== Bacteroides thetaiotaomicron grown on egg-white protein versus glucose [1-285 of 571] ==

Bacteroides thetaiotaomicron was grown anaerobically in a defined minimal medium with either egg-white protein or glucose as the sole carbon source. Egg-white proteins such as ovalbumin carry N-linked glycans, and Bacteroides can degrade glycans through polysaccharide utilization loci that encode SusC/SusD uptake proteins and glycoside hydrolases. The experiment tests whether the bacterium responds directly to this dietary protein, as it appeared to in mice fed an egg-white diet.

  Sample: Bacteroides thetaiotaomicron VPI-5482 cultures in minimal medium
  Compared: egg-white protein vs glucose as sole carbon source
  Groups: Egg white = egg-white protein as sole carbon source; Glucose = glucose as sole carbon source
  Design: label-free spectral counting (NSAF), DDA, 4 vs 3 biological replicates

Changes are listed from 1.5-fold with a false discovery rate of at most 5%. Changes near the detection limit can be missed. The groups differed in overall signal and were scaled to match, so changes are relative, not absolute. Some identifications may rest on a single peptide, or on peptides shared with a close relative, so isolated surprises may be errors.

Of 1882 proteins tested, 329 were higher and 242 lower in “Egg white” than in “Glucose”.

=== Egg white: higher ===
gene_name	protein	fold	same_direction_in
BT_3985	Lipoprotein	150×	4/4
BT_3983	SusC homolog	100×	4/4
BT_0506	Beta-hexosaminidase	61×	4/4
BT_1039	SusD homolog	53×	4/4
BT_1032	Alpha-1,2-mannosidase family protein	35×	4/4
BT_1973	Glutamate dehydrogenase	25×	4/4
BT_3988	Putative peptidoglycan bound protein	25×	4/4
BT_0694	ABC transporter, ATP-binding protein	24×	4/4
BT_3990	Putative alpha-1,2-mannosidase	18×	4/4
BT_1529	Two-component system response regulator	17×	4/4
BT_1210	Cytochrome D ubiquinol oxidase subunit I	15×	4/4
BT_3958	SusC homolog	15×	4/4
BT_2167	Tetracycline resistance protein TetQ	12×	4/4
BT_3994	Putative alpha-1,2-mannosidase	11×	4/4
BT_1449	Biotin carboxylase (EC 6.3.4.14) (Acetyl-coenzyme A carboxylase biotin carboxylase subunit A)	11×	4/4
BT_3868	Beta-N-hexosaminidase, glycosyl hyrolase family 20	11×	4/4
BT_1196	Pyruvate carboxylase subunit B	11×	4/4
BT_0902	DNA-binding protein	10×	4/4
BT_1819	Winged helix-turn-helix domain-containing protein	9.8×	4/4
BT_1624	Putative secreted sulfatase	9.1×	4/4
BT_2034	Two-component system response regulator	8.6×	4/4
BT_4243	Glycosyl hydrolase family 109 protein 1	8.2×	4/4
BT_1450	Propionyl-CoA carboxylase beta chain	8.1×	4/4
BT_0459	Beta-hexosaminidase	7.7×	4/4
BT_4240	APH domain-containing protein	7.1×	4/4
BT_4395	O-GlcNAcase BT_4395	7.1×	4/4
BT_1033	1,4-beta-mannosyl-N-acetylglucosamine phosphorylase	7.1×	4/4
BT_0458	Beta-mannosidase	6.9×	4/4
BT_1731	DUF4924 family protein	6.7×	4/4
BT_4337	Beta-hexosaminidase	6.5×	4/4
rsmI	Ribosomal RNA small subunit methyltransferase I (EC 2.1.1.198) (16S rRNA 2'-O-ribose C1402 methyltransferase) (rRNA (cytidine-2'-O-)-methyltransferase RsmI)	6.5×	4/4
BT_0356	Aldose 1-epimerase (EC 5.1.3.3)	6.2×	4/4
BT_1842	Alpha-L-fucosidase	6.1×	4/4
fucI	L-fucose isomerase	6×	4/4
BT_1528	histidine kinase (EC 2.7.13.3)	5.9×	4/4
BT_0380	Nucleotide sugar epimerase	5.9×	2/2
bioD	ATP-dependent dethiobiotin synthetase BioD (EC 6.3.3.3) (DTB synthetase) (DTBS) (Dethiobiotin synthase)	5.7×	4/4
BT_3767	Lactaldehyde reductase	5.7×	4/4
BT_1332	Pyridoxal phosphate homeostasis protein (PLP homeostasis protein)	5.7×	4/4
BT_0925	ABC transporter, ATP-binding protein	5.6×	4/4
BT_0350	Xylulose kinase (Xylulokinase)	5.6×	4/4
BT_4241	beta-galactosidase (EC 3.2.1.23) (Lactase)	5.6×	4/4
BT_2360	Transcriptional regulator	5.5×	4/4
BT_2008	YicC-like family protein	5.5×	4/4
BT_3801	RteB, two-component system response regulator	5.5×	4/4
glaB	Alpha-1,3-galactosidase B	5.3×	4/4
BT_2274	Translation initiation factor IF-2	5.1×	4/4
BT_2690	Histidine ammonia-lyase (EC 4.3.1.3)	5.1×	4/4
sucD	Succinate--CoA ligase	5.1×	4/4
BT_3874	DUF4488 domain-containing protein	5×	4/4
BT_3305	Fructokinase	4.9×	4/4
ung	Uracil-DNA glycosylase	4.9×	4/4
BT_4682	Glycoside hydrolase family 95	4.9×	4/4
BT_0644	Pyruvate, phosphate dikinase (EC 2.7.9.1)	4.8×	4/4
BT_4305	Putative alpha-amylase	4.8×	4/4
ppk	Polyphosphate kinase (EC 2.7.4.1) (ATP-polyphosphate phosphotransferase) (Polyphosphoric acid kinase)	4.8×	4/4
BT_1879	Protease IV	4.6×	4/4
BT_4293	AAA-ATPase_like domain-containing protein	4.6×	4/4
BT_0488	2-dehydro-3-deoxygluconokinase	4.6×	4/4
BT_4756	Response regulatory domain-containing protein	4.5×	4/4
BT_3737	YtxH domain-containing protein	4.5×	4/4
atpH	ATP synthase subunit delta	4.5×	4/4
BT_2374	DUF3857 domain-containing protein	4.4×	4/4
BT_2373	DUF3858 domain-containing protein	4.3×	4/4
BT_4304	Glycoside transferase family 4	4.3×	4/4
rlmN	Probable dual-specificity RNA methyltransferase RlmN	4.3×	4/4
BT_1328	DUF3078 domain-containing protein	4.3×	4/4
BT_3638	Na+/H+ anti-porter	4.3×	4/4
BT_4010	ParB domain-containing protein	4.3×	4/4
BT_1115	Aldo/keto reductase	4.1×	4/4
BT_2389	Putative transport protein	4×	4/4
AB6-1_Cage3_bin.98_01916		4×	4/4
BT_3885	Putative phosphohydrolase, Icc family	4×	4/4
BT_0408	YtxH domain-containing protein	4×	4/4
BT_1769	Putative alpha-1,2-mannosidase	3.8×	4/4
BT_2385	23S rRNA (Adenine(2030)-N(6))-methyltransferase RlmJ	3.8×	4/4
BT_4539	Cell filamentation protein Fic	3.8×	4/4
BT_0901	Putative universal stress protein UspA	3.8×	4/4
BT_1088	PorV domain-containing protein	3.7×	4/4
BT_3899	Transcriptional regulator	3.7×	4/4
BT_1838	Putative alanyl dipeptidyl peptidase	3.7×	4/4
BT_3962	Glycoside hydrolase family 92	3.7×	4/4
BT_3004	SWIM Zn-finger domain protein	3.7×	4/4
BT_4004	Lipid-A-disaccharide synthase (EC 2.4.1.182)	3.7×	4/4
BT_2146	4-alpha-glucanotransferase (EC 2.4.1.25) (Amylomaltase) (Disproportionating enzyme)	3.6×	4/4
BT_0167	DUF86 domain-containing protein	3.6×	4/4
BT_3960	Alpha-1,2-mannosidase-like protein	3.6×	4/4
BT_4011	site-specific DNA-methyltransferase (adenine-specific) (EC 2.1.1.72)	3.5×	4/4
BT_4403	Putative anti-sigma factor	3.5×	4/4
BT_2527	Uridine kinase (Uridine monophosphokinase)	3.4×	4/4
BT_1746	AAA_14 domain-containing protein	3.4×	4/4
BT_2040	Putative outer membrane efflux protein	3.3×	4/4
BT_1667	Antitoxin	3.3×	4/4
BT_1294	Glycogen [starch] synthase, glycosyltransferase	3.3×	4/4
BT_1300	DUF2764 domain-containing protein	3.3×	4/4

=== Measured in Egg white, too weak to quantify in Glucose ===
gene	protein_name	replicates_detected
BT_1535	ABC transporter ATP-binding protein	4/4
BT_1536	ABC transporter permease	4/4
BT_1037	Concanavalin A-like lectin/glucanase	4/4
BT_3986	Putative patatin-like protein	4/4
BT_1040		4/4
BT_3984	SusD homolog	4/4
BT_1038	Putative secreted endoglycosidase	4/4
BT_1530	Putative outer membrane protein OprM	4/4
BT_1045	Concanavalin A-like lectin/glucanase	4/4
BT_1044	Putative secreted endoglycosidase, GH family 18	4/4
BT_1042	SusC homolog	4/4
BT_1532	ABC transporter permease	4/4
BT_1036	Coagulation factor 5/8 type, C-terminal	4/4
BT_4407	Concanavalin A-like lectin/glucanase	4/4
BT_1043	SusD homolog	4/4
BT_4404	SusC homolog	4/4
BT_1533	Putative ABC transporter permease component	4/4
BT_1583	Thioredoxin domain-containing protein	4/4
BT_4406	Putative secreted endoglycosidase	4/4
BT_1035	Coagulation factor 5/8 type, C-terminal	4/4
BT_4405	SusD homolog	4/4
BT_2693	glutamate formimidoyltransferase (EC 2.1.2.5)	4/4
BT_1554	Alanine dehydrogenase (EC 1.4.1.1)	4/4
BT_1630	SusD homolog	4/4
BT_2361	HTH cro/C1-type domain-containing protein	4/4
BT_0683	Alpha-glucosidase	4/4
BT_1464	Putative acetyltransferase, (GNAT) family	4/4
BT_4299	Putative cell surface protein	4/4
BT_0484	SusD homolog	4/4
BT_3991	Putative alpha-1,2-mannosidase	4/4
hppA	Putative K(+)-stimulated pyrophosphate-energized sodium pump	4/4
BT_1629	DUF5006 domain-containing protein	4/4
BT_3979	Putative methyltransferase	4/4
BT_1625	Putative exported fucosidase	4/4
BT_0255	UPF0033 domain-containing protein	4/4
BT_4296	MscS mechanosensitive ion channel	4/4
BT_4297	SusD homolog	4/4
BT_2691	Methenyltetrahydrofolate cyclohydrolase	4/4
BT_1631	SusC homolog	4/4
BT_0695	ABC transporter, permease protein	4/4
nrfA	Cytochrome c-552	4/4
BT_1046	SusC homolog	4/4
BT_1632	Chitinase	4/4
BT_3529	Aldose 1-epimerase (EC 5.1.3.3)	4/4
BT_3115	Putative proline dehydrogenase/delta-1-pyrroline-5-carboxylate dehydraogenase	4/4
smpB	SsrA-binding protein	4/4
BT_0693	Putative ABC transport system, membrane protein	4/4
BT_0815	DUF3332 domain-containing protein	4/4
BT_1049	Putative patatin-like protein	4/4
BT_4250	RNA polymerase ECF-type sigma factor	4/4
BT_1078	UPF0301 protein BT_1078	4/4
BT_3869	UPF0246 protein BT_3869	4/4
BT_0439	SusC homolog	4/4
BT_0483	SusC homolog	4/4
BT_3169	Alpha-xylosidase	4/4
BT_4035	HTH cro/C1-type domain-containing protein	4/4
BT_1626	Beta-galactosidase (EC 3.2.1.23) (Lactase)	4/4
BT_0816	DoxX-like protein	4/4
BT_2018	Phosphoesterase (EC 3.1.4.-)	4/4
BT_0451	SusD homolog	4/4
pth	Peptidyl-tRNA hydrolase	4/4
BT_4295	Putative chitobiase	4/4
AB6-1_Cage3_bin.98_01082		4/4
BT_2810	Metallophosphoesterase	4/4
BT_2821	SusD homolog	4/4
BT_1050	Coagulation factor 5/8 type, C-terminal	4/4
BT_4716	Redox-sensitive transcriptional activator	4/4
BT_0135	HipA_2 domain-containing protein	4/4
BT_0170	Putative conserved membrane protein	4/4
BT_2819	SusD homolog	4/4
BT_2395	DUF4361 domain-containing protein	4/4
BT_1627	Beta-hexosaminidase	4/4
BT_4532	DUF5405 domain-containing protein	4/4
BT_4246	SusD homolog	4/4
BT_3992	Putative anti-sigma factor	4/4
BT_2818	SusC homolog	4/4
BT_1142	Concanavalin A-like lectin/glucanase	4/4
BT_1274	L-fuculose-1-phosphate aldolase	4/4
BT_3781	Metal-independent alpha-mannosidase	4/4
BT_3467	Putatuve glycosylhydrolase	4/4
BT_2561	Putative anti-sigma factor	4/4
BT_1482	Two-component system response regulator	4/4
BT_4565	Putative transmembrane protein	4/4
BT_0434	Pyridine nucleotide-disulphide oxidoreductase-like protein	4/4
BT_1444	Putative biotin synthesis-related fusion protein	4/4
BT_2559	SusD homolog	4/4
BT_2507	Methyltransf_25 domain-containing protein	4/4
BT_1272	FucR	4/4
BT_0688	cAMP-binding domain (Catabolite gene activator) transcriptional regulator	4/4
BT_0460	Beta-hexosaminidase	4/4
BT_0946	DUF3883 domain-containing protein	4/4
BT_3673	TonB	4/4
buk	Probable butyrate kinase	4/4
BT_3209	SAM dependent methyltransferase-like protein	4/4
BT_4359	Alpha-N-acetylglucosaminidase	4/4

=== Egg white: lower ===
symbol	description	fold	same_direction_in
BT_0147	Lipoprotein	13×	4/4
BT_3840	Putative RNA-binding protein rbpA	12×	4/4
BT_1490	YncE family protein	8.4×	2/2
BT_2480	Aminotransferase, class IV	7.6×	2/2
rpmF	Large ribosomal subunit protein bL32	7.1×	2/2
BT_1486	Quinoprotein amine dehydrogenase-like protein	6.5×	4/4
BT_1956	Putative cell surface protein	6.2×	3/3
BT_1954	Putative surface layer protein	5.8×	2/2
BT_0988	Magnesium-transporting ATPase, P-type 1 (EC 7.2.2.14) (Mg(2+) transport ATPase, P-type 1)	5.6×	3/3
BT_2261	Lipid-binding hydrolase	5×	4/4
BT_2259	Putative lipoprotein	4.9×	4/4
BT_0656	RHS repeat protein	4.8×	3/3
BT_1085	Putative lipoprotein	4.7×	4/4
BT_2159	Putative oxidoreductase	4.7×	4/4
dut	Deoxyuridine 5'-triphosphate nucleotidohydrolase	4.6×	4/4
BT_3629	Lipoprotein	4.4×	4/4
BT_0677	Thioredoxin (TRX)	4.3×	3/3
BT_1759	Levanase (2,6-beta-D-fructofuranosidase)	4.3×	4/4
BT_1998	Anaerobic ribonucleoside-triphosphate reductase	4.2×	4/4
BT_2264	Outer membrane protein Omp121	4.1×	4/4
rpsL	Small ribosomal subunit protein uS12	4×	4/4
rpmE2	Large ribosomal subunit protein bL31B	4×	4/4
BT_0923	Putative periplasmic protein	3.9×	3/3
AB5-1_Cage1_bin.90_00587	Uroporphyrinogen-III synthase HemD, putative	3.8×	4/4
BT_4563	Calcium-binding protein P	3.7×	4/4
BT_0898	ATP-dependent Clp protease	3.6×	4/4
BT_2233	DUF4834 family protein	3.6×	4/4
BT_2263	Putative lipoprotein	3.6×	4/4
BT_1896	Putative cell surface antigen	3.5×	2/2
BT_1487	Quinonprotein alcohol dehydrogenase-like protein	3.4×	4/4
BT_2812	Alkyl hydroperoxide reductase C (EC 1.11.1.26) (Peroxiredoxin) (Thioredoxin peroxidase)	3.4×	4/4
BT_0498	Calycin-like beta-barrel domain-containing protein	3.4×	4/4
BT_4741	Orphan protein	3.4×	2/2
rlmH	Ribosomal RNA large subunit methyltransferase H	3.4×	4/4
rplO	Large ribosomal subunit protein uL15	3.3×	4/4
BT_2043	DUF6249 domain-containing protein	3.3×	4/4
BT_0731	Occludin	3.3×	3/3
rpmG	Large ribosomal subunit protein bL33	3.3×	4/4
BT_2269	SusD homolog	3.1×	4/4
clpP	ATP-dependent Clp protease proteolytic subunit	3.1×	4/4
BT_1915	Biotin carboxylase (EC 6.3.4.14) (Acetyl-coenzyme A carboxylase biotin carboxylase subunit A)	3.1×	4/4
BT_2136	Putative purple acid phosphatase	3.1×	4/4
BT_2268	SusC homolog	3.1×	4/4
BT_2409	Putative TonB-dependent outer membrane protein	3.1×	4/4
BT_2387	O-acetylhomoserine (Thiol)-lyase	3×	4/4
recX	Regulatory protein RecX	3×	4/4
BT_1869	Transposase	3×	4/4
BT_1955	Putative cell wall biogenesis protein	3×	4/4
BT_2141	Putative N-acetylmuramoyl-L-alanine amidase amiA	2.9×	3/3
BT_0854	DNA methylase	2.9×	4/4
BT_0517	Flavodoxin	2.9×	4/4
BT_4738	Formate acetyltransferase (EC 2.3.1.54) (Pyruvate formate-lyase)	2.9×	4/4
BT_2262	DUF5012 domain-containing protein	2.9×	4/4
rplN	Large ribosomal subunit protein uL14	2.9×	4/4
leuB	3-isopropylmalate dehydrogenase	2.9×	4/4
BT_1023	Putative pectate lyase	2.8×	4/4
BT_3630	Putative lipoprotein	2.8×	2/2
gmd	GDP-mannose 4,6-dehydratase (EC 4.2.1.47) (GDP-D-mannose dehydratase)	2.8×	4/4
BT_1952	Fe3+ ABC transporter, periplasmic iron-binding protein	2.7×	4/4
BT_3724	Cationic outer membrane protein	2.7×	4/4
BT_3358	3-oxoacyl-[acyl-carrier-protein] synthase 2 (EC 2.3.1.179)	2.7×	4/4
BT_0574	RNA polymerase Rpb6	2.7×	4/4
BT_1340	Putative lipopolysaccharide biosynthesis glycosyltransferase	2.7×	4/4
BT_4188	Enoyl-[acyl-carrier-protein] reductase	2.6×	4/4
BT_0329	Ketoisovalerate oxidoreductase subunit vorA	2.6×	4/4
BT_1762	SusD homolog	2.6×	4/4
frr	Ribosome-recycling factor	2.6×	4/4
BT_0250	Dihydroorotase (DHOase)	2.6×	4/4
BT_0914a	DUF4295 domain-containing protein	2.6×	4/4
BT_1574	Putative outer membrane protein	2.6×	4/4
BT_3723	Putative outer membrane protein OmpH	2.6×	4/4
BT_4345	30S ribosomal protein S1	2.6×	4/4
BT_0830	Putative lipoprotein	2.6×	3/3
BT_2938	Glycoside transferase family 4	2.6×	3/3
BT_4098	Trk system potassium uptake protein TrkA	2.5×	4/4
BT_1916	Putative methylmalonyl-CoA decarboxylase biotin	2.5×	4/4
BT_1688	Biotin carboxyl carrier protein (BCCP)	2.5×	4/4
BT_2007	TsaD domain-containing protein	2.5×	4/4
nusG	Transcription termination/antitermination protein NusG	2.5×	4/4
BT_1435	YtxH domain-containing protein	2.5×	4/4
nusA	Transcription termination/antitermination protein NusA	2.4×	4/4
rpsJ	Small ribosomal subunit protein uS10	2.4×	4/4
BT_0955	HlyD_D23 domain-containing protein	2.4×	4/4
psd	Phosphatidylserine decarboxylase proenzyme	2.4×	4/4
BT_0149	Peptidase	2.4×	4/4
BT_3942	Thioesterase superfamily protein	2.4×	4/4
BT_2260	Outer membrane protein Omp121	2.4×	4/4
ribBA	Riboflavin biosynthesis protein RibBA	2.4×	4/4
BT_4677	PepSY_like domain-containing protein	2.4×	4/4
BT_3410	UPF0145 protein BT_3410	2.4×	3/3
BT_0154	Putative periplasmic protease	2.4×	4/4
BT_1007	Putative lipoprotein	2.3×	4/4
AB6-1_Cage3_bin.98_02280		2.3×	4/4
infA	Translation initiation factor IF-1	2.3×	4/4
BT_1258	Putative acetyltransferase	2.3×	4/4

The strongest increases fall in glycan-degrading loci. The BT_3983–BT_3990 locus, with alpha-1,2-mannosidases, and the BT_1032–BT_1045 locus, with endoglycosidases, a SusC/SusD pair and a beta-mannosyl-N-acetylglucosamine phosphorylase, both act on N-linked glycans; several proteins of the second locus were not detected on glucose. Beta-hexosaminidases and O-GlcNAcase also rise. Much of this shift is shared by cells grown on mucin or soy protein, so part of it reflects growth on glycoprotein rather than on free glucose.